Glycine max LOC100797487, J domain-containing protein

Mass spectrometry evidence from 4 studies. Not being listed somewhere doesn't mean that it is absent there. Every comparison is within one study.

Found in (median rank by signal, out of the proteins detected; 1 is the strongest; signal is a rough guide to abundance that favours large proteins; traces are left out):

radicle	no. 1800 of 3100 (1 study)
alternative protein food	no. 2500 of 4300 (1 study)
root	no. 3000 of 5500 (1 study)
seed	no. 2500 of 3500 (1 study)

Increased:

roots including hypocotyl of 4-day-old soybean seedlings, cultivar Enrei; flooding (2 days) vs non-flooded, in wild type: 1.7x (n=3)
roots including hypocotyl of 4-day-old soybean seedlings, flooding-tolerant mutant line; flooding (2 days) vs non-flooded, in mutant line: 1.7x (n=3)